**GSK3A – [tau protein] kinase in Sus scrofa**

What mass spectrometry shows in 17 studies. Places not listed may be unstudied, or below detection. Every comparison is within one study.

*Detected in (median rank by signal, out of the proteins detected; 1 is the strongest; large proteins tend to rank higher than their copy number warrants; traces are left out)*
sperm; rank 630 of 1800 (1 study)
cerebral cortex; rank 1500 of 4600 (1 study)
sperm; rank 1000 of 1700 (1 study)
caudate nucleus; rank 2000 of 5100 (1 study)
pituitary gland; rank 2200 of 6400 (1 study)
longissimus dorsi muscle; rank 2000 of 5100 (1 study)
granulosa cells; rank 2100 of 4300 (1 study)
endometrium; rank 2500 of 5100 (1 study)
heart left ventricle; rank 2100 of 3500 (1 study)
pancreas; rank 3000 of 6900 (1 study)
kidney; rank 2100 of 3300 (1 study)
left atrium; rank 2800 of 5200 (1 study)
lung; rank 3100 of 6100 (1 study)
right ventricle; rank 2800 of 5000 (1 study)
left ventricle; rank 2800 of 5000 (1 study)
right atrium; rank 2900 of 5200 (1 study)
pancreatic ductal organoids; rank 3700 of 8300 (1 study)
lung; rank 2800 of 4600 (1 study)
liver; rank 3400 of 5600 (1 study)
anterior pituitary cells; rank 4400 of 6400 (1 study)

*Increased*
longissimus dorsi muscle of small-body Lijiang pigs | 6 months vs 0 months old, small-body Lijiang pigs | 1.7-fold (n=3)

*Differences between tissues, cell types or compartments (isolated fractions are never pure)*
gastrointestinal mucus of adult pig | jejunum vs proximal colon | 1.5-fold higher (n=3)